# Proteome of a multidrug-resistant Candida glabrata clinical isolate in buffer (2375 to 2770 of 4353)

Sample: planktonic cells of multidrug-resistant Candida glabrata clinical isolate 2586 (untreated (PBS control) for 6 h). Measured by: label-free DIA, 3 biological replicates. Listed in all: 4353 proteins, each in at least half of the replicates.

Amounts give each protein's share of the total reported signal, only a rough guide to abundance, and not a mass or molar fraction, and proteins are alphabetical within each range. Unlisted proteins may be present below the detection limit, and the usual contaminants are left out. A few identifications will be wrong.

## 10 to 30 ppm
ATPase expression protein 1, mitochondrial (AEP1); Altered inheritance of mitochondria protein 3-1 (AIM3-1); Palmitoyltransferase AKR1 (AKR1); UDP-N-acetylglucosamine transferase subunit ALG13 (ALG13); Metal-activated transcriptional activator protein AMT1 (AMT1); ANP1 (ANP1); AP complex subunit sigma (APS1); Thiamine pyrophosphate-dependent 2-oxo-acid decarboxylase (ARO10); DASH complex subunit ASK1 (ASK1); Activator of SKN7 protein 10 (ASK10); Autophagy-related protein 13 (ATG13); Autophagy-related protein 18 (ATG18); Mitochondrial ATPase complex subunit ATP10 (ATP10); Mitochondrial inner membrane protease ATP23 (ATP23); Rho-GAP domain-containing protein (BEM2); Protein BSP1 (BSP1); Bud site selection protein 4 (BUD4).
FYVE-type domain-containing protein (CAGL0A00187g); Uncharacterized protein (CAGL0A00385g); Uncharacterized protein (CAGL0A00561g); Actin interacting protein 3 C-terminal domain-containing protein (CAGL0A00891g); Vacuolar amino acid transporter YPQ2 (CAGL0A02508g); Anthranilate phosphoribosyltransferase (CAGL0A02574g); Ammonia transport outward protein 3 (CAGL0A03212g); Heme-binding protein HMX1 (CAGL0A03905g); Nuclear fusion protein BIK1 (CAGL0B00924g); Large ribosomal subunit protein bL34m (CAGL0B01793g); tRNA (guanine(26)-N(2))-dimethyltransferase (CAGL0B01881g); Uncharacterized protein (CAGL0B02409g); Peptidase M20 dimerisation domain-containing protein (CAGL0B03289g); F-box domain-containing protein (CAGL0B03311g); Uncharacterized protein (CAGL0B03531g); DUF3533 domain-containing protein (CAGL0B03971g); SET domain-containing protein (CAGL0B04279g).
Protein DOM34 homolog (CAGL0B04675g); SGF29 C-terminal domain-containing protein (CAGL0B04785g); Protein IFH1 (CAGL0C00759g); J domain-containing protein (CAGL0C02123g); poly(A)-specific ribonuclease (CAGL0C03399g); Transcriptional regulator MIT1 (CAGL0C03740g); Alpha-1,3-mannosyltransferase MNT3 (CAGL0C03894g); Alpha-1,3-mannosyltransferase MNT3 (CAGL0C04026g); Thiamine-binding protein domain-containing protein (CAGL0C04367g); mRNA transport regulator MTR2 (CAGL0D00440g); SYO1-like TPR repeats domain-containing protein (CAGL0D00836g); Transcription factor MBP1 (CAGL0D01012g); Respiratory supercomplex factor 1, mitochondrial (CAGL0D05318g); RRM domain-containing protein (CAGL0D06182g); Protein NUD1 (CAGL0D06644g); Protein STB3 (CAGL0E00891g); Exocyst complex component SEC5 (CAGL0E00957g).
RING-type domain-containing protein (CAGL0E01441g); Cerevisin (CAGL0E02651g); U three protein 23 (CAGL0E02673g); Uncharacterized protein (CAGL0E02827g); Family 17 glucosidase SCW11 (CAGL0E02915g); Proteasome component ECM29 (CAGL0E03828g); Cytochrome B pre-mRNA-processing protein 2 (CAGL0E04026g); Protein AFG1 (CAGL0E04114g); SVF1-like protein (CAGL0E04774g); Peptide chain release factor 1, mitochondrial (CAGL0E04928g); Protein transport protein TIP20 (CAGL0E04972g); DNA polymerase gamma (CAGL0E05324g); SWIRM domain-containing protein (CAGL0E05456g); GP-PDE domain-containing protein (CAGL0E05654g); Selenoprotein O (CAGL0E05962g); Kinetochore-associated protein NSL1 (CAGL0E06182g); 37S ribosomal protein S22, mitochondrial (CAGL0E06314g).
Replication factor C subunit 2 (CAGL0F00451g); Proteasome activator BLM10 (CAGL0F02101g); Nuclear pore protein (CAGL0F02277g); Small-subunit processome Utp12 domain-containing protein (CAGL0F02541g); Ribosomal RNA-processing protein 17 (CAGL0F02849g); PX domain-containing protein (CAGL0F03113g); Mevalonate kinase (CAGL0F03861g); Trafficking protein particle complex II-specific subunit 130 (CAGL0F03949g); Uncharacterized protein (CAGL0F03971g); Uncharacterized protein (CAGL0F04191g); DNA polymerase alpha subunit B (CAGL0F04323g); AP-2 complex subunit alpha (CAGL0F04389g); Nuclear control of ATPase protein 2 (CAGL0F04851g); GH16 domain-containing protein (CAGL0F04873g); Cell membrane protein (CAGL0F05115g); Actin patches distal protein 1 (CAGL0F05247g); PWWP domain-containing protein (CAGL0F06215g).
Sorting assembly machinery 37 kDa subunit (CAGL0F06457g); RNA helicase (CAGL0F06523g); UBX domain-containing protein (CAGL0F06633g); IPT/TIG domain-containing protein (CAGL0F06831g); Protein-serine/threonine kinase (CAGL0F07007g); ABC1 atypical kinase-like domain-containing protein (CAGL0F07183g); U3 small nucleolar RNA-associated protein 11 (CAGL0F07645g); Tryptophan synthase beta chain-like PALP domain-containing protein (CAGL0F08789g); Mitochondrial membrane protein FMP10 (CAGL0F09163g); Exonuclease domain-containing protein (CAGL0G00374g); GOLD domain-containing protein (CAGL0G00682g); Sulfhydryl oxidase (CAGL0G00946g); Uncharacterized protein (CAGL0G01276g); Vacuolar segregation protein 7 (CAGL0G01342g); SANT domain-containing protein (CAGL0G01584g); Flavoprotein domain-containing protein (CAGL0G01969g); Nucleoporin NUP133 (CAGL0G02211g).
glucan 1,4-alpha-glucosidase (CAGL0G02717g); HTH APSES-type domain-containing protein (CAGL0G02739g); DBF2 kinase activator protein MOB1 (CAGL0G02805g); NADH kinase POS5, mitochondrial (CAGL0G02893g); CDP-diacylglycerol--inositol 3-phosphatidyltransferase (CAGL0G03157g); Enoyl reductase (ER) domain-containing protein (CAGL0G03267g); Vacuolar protein-sorting-associated protein 60 (CAGL0G04543g); 2-isopropylmalate synthase (CAGL0G04741g); Glutaredoxin domain-containing protein (CAGL0G04961g); ABC transporter domain-containing protein (CAGL0G05093g); RRM domain-containing protein (CAGL0G05511g); Secretory component protein SHR3 (CAGL0G05786g); Deoxycytidylate deaminase (CAGL0G05852g); Amino acid transporter transmembrane domain-containing protein (CAGL0G06622g); MIOREX complex component 4 (CAGL0G07447g); SCP domain-containing protein (CAGL0G07667g); GPN-loop GTPase 3 (CAGL0G08294g).
Ribosomal RNA-processing protein 41 (CAGL0G09317g); Superkiller protein 3 (CAGL0G10087g); HDA1 complex subunit 2 (CAGL0H01331g); Brix domain-containing protein (CAGL0H02079g); Inactive deaminase (CAGL0H02893g); Heat shock transcription factor (CAGL0H03443g); Target of rapamycin complex subunit LST8 (CAGL0H03729g); Suppressor protein STP22 of temperature-sensitive alpha-factor receptor and arginine permease (CAGL0H03927g); Protein DOM34 homolog (CAGL0H03949g); Phosphatidylglycerophosphatase GEP4, mitochondrial (CAGL0H04389g); Ribosomal RNA-processing protein 44 (CAGL0H04411g); Phospholipid-transporting ATPase (CAGL0H04477g); C2H2-type domain-containing protein (CAGL0H04873g); Tyrosine--tRNA ligase (CAGL0H05775g); Uncharacterized protein (CAGL0H05973g); Protein ATS1 (CAGL0H06171g); DNA helicase (CAGL0H06193g).
DUF1748-domain-containing protein (CAGL0H06732g); Vacuolar protein sorting-associated protein 9 (CAGL0H06941g); ATP synthase F(0) complex subunit e, mitochondrial (CAGL0H07023g); Methyltransferase domain-containing protein (CAGL0H07227g); Inner centromere protein ARK-binding domain-containing protein (CAGL0H07447g); Very-long-chain 3-oxoacyl-CoA reductase (CAGL0H07513g); Reduced meiotic recombination protein 1 (CAGL0H07623g); ER membrane protein complex subunit 4 (CAGL0H07953g); LicD/FKTN/FKRP nucleotidyltransferase domain-containing protein (CAGL0H09130g); Protein BIM1 (CAGL0H09438g); Exocyst complex component Sec3 PIP2-binding N-terminal domain-containing protein (CAGL0H09680g); Golgi apyrase (CAGL0H09746g); Protein kinase domain-containing protein (CAGL0H10208g); Ribosomal RNA-processing protein 42 (CAGL0H10384g); glucan 1,3-beta-glucosidase (CAGL0I00484g); Glutathione hydrolase (CAGL0I00506g); GATA-type domain-containing protein (CAGL0I00902g).
DNA replication factor Cdt1 C-terminal domain-containing protein (CAGL0I01474g); Protein SIP3 (CAGL0I01980g); GTPase MTG2, mitochondrial (CAGL0I02332g); C2H2-type domain-containing protein (CAGL0I02816g); Transcription factor TFIIIC triple barrel domain-containing protein (CAGL0I02904g); DNA polymerase delta subunit 3 (CAGL0I03256g); Sas10 C-terminal domain-containing protein (CAGL0I03608g); Fructose-1,6-bisphosphatase (CAGL0I04048g); Calcium-transporting ATPase (CAGL0I04312g); Importin subunit beta-2 (CAGL0I04488g); SCD domain-containing protein (CAGL0I05302g); 6-phosphofructokinase (CAGL0I05698g); SPS-sensor serine protease component SSY5 (CAGL0I06116g); Membrane insertase YidC/Oxa/ALB C-terminal domain-containing protein (CAGL0I06534g); Protein PET122, mitochondrial (CAGL0I06556g); HhH-GPD domain-containing protein (CAGL0I06809g); Cytochrome c oxidase assembly protein COX15 (CAGL0I06831g).
Replication factor C subunit 4 (CAGL0I07645g); Target of rapamycin complex 2 subunit AVO1 (CAGL0I07953g); N-terminal acetyltransferase B complex subunit MDM20 (CAGL0I07997g); Sm domain-containing protein (CAGL0I08041g); Uncharacterized protein (CAGL0I09768g); CTP-dependent diacylglycerol kinase 1 (CAGL0I09812g); RRM domain-containing protein (CAGL0I09900g); STAS domain-containing protein (CAGL0I10626g); Inositol-1-monophosphatase (CAGL0J00319g); PHD-type domain-containing protein (CAGL0J01529g); Calcium-transporting ATPase (CAGL0J01870g); phosphoinositide 5-phosphatase (CAGL0J02134g); BAG domain-containing protein (CAGL0J02310g); Uncharacterized protein (CAGL0J02618g); Uncharacterized protein (CAGL0J03168g); Transmembrane protein (CAGL0J04092g); Transcription factor CBF/NF-Y/archaeal histone domain-containing protein (CAGL0J04400g).
Nucleoporin NUP82 (CAGL0J05214g); GTP-binding protein RHO2 (CAGL0J05632g); non-specific serine/threonine protein kinase (CAGL0J05940g); Essential protein Yae1 N-terminal domain-containing protein (CAGL0J07986g); Uncharacterized protein (CAGL0J08008g); SEC14 homolog 3 (CAGL0J08074g); Vacuolar protein sorting-associated protein IST1 (CAGL0J08118g); PH domain-containing protein (CAGL0J08349g); Vacuolar calcium ion transporter (CAGL0J09306g); Actin-related protein 5 (CAGL0J10054g); Lysine--tRNA ligase (CAGL0J10230g); Smr domain-containing protein (CAGL0J11000g); MIOREX complex component 12 (CAGL0J11110g); Oxidoreductase (CAGL0J11264g); ubiquitinyl hydrolase 1 (CAGL0J11352g); Uncharacterized protein (CAGL0J11418g); DNA topoisomerase I (CAGL0J11660g).
Proteasome assembly chaperone 2 (CAGL0K00451g); Elongator complex protein 2 (CAGL0K00957g); Dolichyl-phosphate-mannose--protein mannosyltransferase (CAGL0K00979g); UPF3 domain-containing protein (CAGL0K01309g); Serine/threonine-protein phosphatase (CAGL0K01331g); Mtf2-like C-terminal domain-containing protein (CAGL0K01419g); tRNA-5-taurinomethyluridine 2-sulfurtransferase (CAGL0K01529g); Uncharacterized protein (CAGL0K01639g); GOLD domain-containing protein (CAGL0K01793g); Negative regulator of sporulation PMD1 (CAGL0K02101g); VPS4-associated protein 1 (CAGL0K02189g); Chromatin assembly factor 1 subunit p90 (CAGL0K02453g); Uncharacterized protein (CAGL0K02519g); RING finger protein ETP1 (CAGL0K02563g); OBG-type G domain-containing protein (CAGL0K03113g); Uncharacterized protein (CAGL0K03839g); Protein ORM1 (CAGL0K04147g).
Arrestin C-terminal-like domain-containing protein (CAGL0K05247g); sphingosine kinase (CAGL0K05995g); U3 small nucleolar RNA-associated protein 6 N-terminal domain-containing protein (CAGL0K06215g); Tyrosyl-DNA phosphodiesterase 1 (CAGL0K06875g); Zinc/cadmium resistance protein (CAGL0K07392g); PX domain-containing protein (CAGL0K08118g); Uncharacterized protein (CAGL0K08206g); Protein KTI12 (CAGL0K08646g); Rho-type GTPase-activating protein 1 (CAGL0K10318g); Peptide hydrolase (CAGL0K10406g); Damage-regulated import facilitator 1 (CAGL0K10428g); Protein kinase domain-containing protein (CAGL0K10604g); Arrestin C-terminal-like domain-containing protein (CAGL0K10714g); Rab-GAP TBC domain-containing protein (CAGL0K10934g); Large ribosomal subunit protein uL5m (CAGL0K11044g); Altered inheritance of mitochondria protein 21 (CAGL0K11110g); dynamin GTPase (CAGL0L02783g).
TRIP4/RQT4 C2HC5-type zinc finger domain-containing protein (CAGL0L03069g); H/ACA ribonucleoprotein complex non-core subunit NAF1 (CAGL0L04114g); E3 SUMO-protein ligase SIZ2 (CAGL0L04290g); SURF1-like protein (CAGL0L04730g); 2-hydroxyacid dehydrogenase (CAGL0L06116g); K Homology domain-containing protein (CAGL0L06226g); UBX domain-containing protein (CAGL0L07128g); Amino acid permease/ SLC12A domain-containing protein (CAGL0L07546g); ABC transporter domain-containing protein (CAGL0L07744g); non-specific serine/threonine protein kinase (CAGL0L07810g); Ectonucleotide pyrophosphatase/phosphodiesterase 1 (CAGL0L07986g); DNA-binding protein SNT1 (CAGL0L08162g); Aminopeptidase (CAGL0L08360g); Transcription initiation factor TFIID subunit 3 (CAGL0L08778g); Uncharacterized protein (CAGL0L09174g); Rab-GAP TBC domain-containing protein (CAGL0L10494g); Sidoreflexin (CAGL0L10868g).
Damage-regulated import facilitator 1 (CAGL0L11132g); C2H2-type domain-containing protein (CAGL0L12562g); isoleucine--tRNA ligase (CAGL0L12606g); Mannan polymerase complexes subunit MNN9 (CAGL0L12804g); Protein FMP25, mitochondrial (CAGL0L13178g); Importin N-terminal domain-containing protein (CAGL0M00506g); cystathionine gamma-synthase (CAGL0M00550g); C2H2-type domain-containing protein (CAGL0M00594g); PIN domain-containing protein (CAGL0M01056g); UBX domain-containing protein (CAGL0M01320g); Nuclear condensin complex subunit 3 C-terminal domain-containing protein (CAGL0M01408g); Importin N-terminal domain-containing protein (CAGL0M01496g); Uncharacterized protein (CAGL0M02805g); tRNA ligase (CAGL0M03091g); Glutathione transferase 3 (CAGL0M03311g); Rab-GAP TBC domain-containing protein (CAGL0M03641g); Sigma-like sequence protein 1, mitochondrial (CAGL0M04455g).
Rhodanese domain-containing protein (CAGL0M04697g); ribonuclease III (CAGL0M05159g); Uncharacterized protein (CAGL0M05291g); Prephenate dehydrogenase (CAGL0M06017g); Dynamin-type G domain-containing protein (CAGL0M06259g); Protein MBA1, mitochondrial (CAGL0M06391g); Phosphoribulokinase/uridine kinase domain-containing protein (CAGL0M06589g); Chromosome transmission fidelity protein 8 (CAGL0M07117g); Uncharacterized protein (CAGL0M07381g); E2 ubiquitin-conjugating enzyme (CAGL0M07568g); peptidylprolyl isomerase (CAGL0M08030g); FAS1 domain-containing protein CAGL0M08734g (CAGL0M08734g); BZIP domain-containing protein (CAGL0M08800g); DUF2470 domain-containing protein (CAGL0M08932g); F-box domain-containing protein (CAGL0M09130g); Condensin complex subunit 2 (CAGL0M09559g); RRM Nup35-type domain-containing protein (CAGL0M09691g).
Uncharacterized protein (CAGL0M09845g); COBW domain-containing protein 1 (CAGL0M10747g); Mannosyltransferase (CAGL0M10769g); Serine hydrolase domain-containing protein (CAGL0M11176g); Large ribosomal subunit protein mL53 (CAGL0M11236g); Holocytochrome c-type synthase (CAGL0M12012g); PHO85 cyclin-7 (CAGL0M12342g); Elongator complex protein 5 (CAGL0M13431g); GPI transamidase component GPI16 (CAGL0M13453g); Aminodeoxychorismate lyase (CAGL0M13497g); Elongator complex protein 6 (CAGL0M13959g); alcohol dehydrogenase (NADP(+)) (CAGL0M14047g); EKC/KEOPS complex subunit CGI121 (CGI121); chitin synthase (CHS3); Na(+)/H(+) antiporter (CNH1); Conserved oligomeric Golgi complex subunit 6 (COG6); Ubiquinone biosynthesis monooxygenase COQ6, mitochondrial (COQ6).
Cytochrome c lysine N-methyltransferase 1 (CTM1); Pre-mRNA-splicing factor CWC26 (CWC26); Mannosyl-oligosaccharide glucosidase (CWH41); DASH complex subunit DAM1 (DAM1); ATP-dependent RNA helicase DBP10 (DBP10); ATP-dependent RNA helicase DBP7 (DBP7); DNA polymerase epsilon subunit C (DPB3); DNA polymerase epsilon subunit D (DPB4); Dynein light chain 1, cytoplasmic (DYN2); Protein N-terminal and lysine N-methyltransferase EFM7 (EFM7); Protein EFR3 (EFR3); Early meiotic induction protein 1 (EMI1); P-type Na(+) transporter (ENA1); Enhancer of polycomb-like protein 1 (EPL1); Lanosterol 14-alpha demethylase (ERG11); 3-keto-steroid reductase (ERG27); Delta(7)-sterol 5(6)-desaturase (ERG3).
Exocyst complex protein EXO70 (EXO70); ATP-dependent RNA helicase FAL1 (FAL1); Hsp70 nucleotide exchange factor FES1 (FES1); Pre-mRNA polyadenylation factor FIP1 (FIP1); Riboflavin kinase (FMN1); Putative redox protein FMP46, mitochondrial (FMP46); MI domain-containing protein (GLM5); EKC/KEOPS complex subunit GON7 (GON7); 5-aminolevulinate synthase, mitochondrial (HEM1); Glutamyl-tRNA(Gln) amidotransferase subunit A, mitochondrial (HER2); Histone transcription regulator 3 homolog (HIR3); Imidazoleglycerol-phosphate dehydratase (HIS3); Major facilitator superfamily (MFS) profile domain-containing protein (HXT3); Kinesin motor domain-containing protein (KAR3); Probable serine/threonine-protein kinase KKQ8 (KKQ8); MADS-box domain-containing protein (MCM1); DNA damage checkpoint control protein MEC3 (MEC3).
Mediator of RNA polymerase II transcription subunit 7 (MED7); Ribosome-releasing factor 2, mitochondrial (MEF2); MTHFR SAM-binding regulatory domain-containing protein (MET12); Met4p (MET4); ATP-dependent DNA helicase MPH1 (MPH1); ATP-dependent RNA helicase MRH4, mitochondrial (MRH4); C2H2-type domain-containing protein (MSN4); Importin N-terminal domain-containing protein (MSN5); Nonsense-mediated decay protein 4 (NMD4); RRM domain-containing protein (NOP8); Ribosome biogenesis protein NSA2 (NSA2); Phosphodiesterase (PDE2); Glutamyl-tRNA(Gln) amidotransferase subunit B, mitochondrial (PET112); Peroxisomal targeting signal receptor (PEX5); CDP-diacylglycerol--glycerol-3-phosphate 3-phosphatidyltransferase (PGS1); Chromatin modification-related protein (PHO23); SPX domain-containing protein (PHO91).
non-specific serine/threonine protein kinase (PKH2); Pre-rRNA-processing protein PNO1 (PNO1); Protein PNS1 (PNS1); Nucleoporin POM152 (POM152); DNA repair protein RAD5 (RAD5); Glucose transport transcription regulator RGT1 (RGT1); Protein arginine N-methyltransferase 2 (RMT2); mRNA 3'-end-processing protein RNA14 (RNA14); ATP-dependent RNA helicase ROK1 (ROK1); Required for respiratory growth protein 9, mitochondrial (RRG9); Regulator of rDNA transcription 14 (RRT14); Succinate dehydrogenase [ubiquinone] cytochrome b small subunit (SDH4); Histone-lysine N-methyltransferase, H3 lysine-36 specific (SET2); SET domain-containing protein 3 (SET3); Histone-lysine N-methyltransferase SET5 (SET5); SCA7 domain-containing protein (SGF73); Transcription factor (SKN7).
non-specific serine/threonine protein kinase (SKY1); Ribosome biogenesis protein SLX9 (SLX9); Transcription regulatory protein SNF6 (SNF6); Probable kinetochore protein SPC24 (SPC24); Protein SPT3 (SPT3); Transcription factor spt8 beta-propeller domain-containing protein (SPT8); Mediator of RNA polymerase II transcription subunit 20 (SRB2); Mediator of RNA polymerase II transcription subunit 18 (SRB5); V-type proton ATPase subunit a (STV1); Sterol uptake protein 1 (SUT2); SWR1-complex protein 4 (SWC4); General transcription and DNA repair factor IIH subunit TFB2 (TFB2); Mitochondrial import inner membrane translocase subunit TIM13 (TIM13); Mitochondrial import inner membrane translocase subunit TIM54 (TIM54); Cold shock-induced protein TIR1 (TIR4); U3 small nucleolar RNA-associated protein 10 (UTP10); RNA-binding protein VTS1 (VTS1).
Protein YAE1 (YAE1); YAP1-binding protein 1 (YBP1); ATP-dependent kinase YFH7 (YFH7); Peptidase A1 domain-containing protein (YPS2); mRNA 3'-end-processing protein YTH1 (YTH1).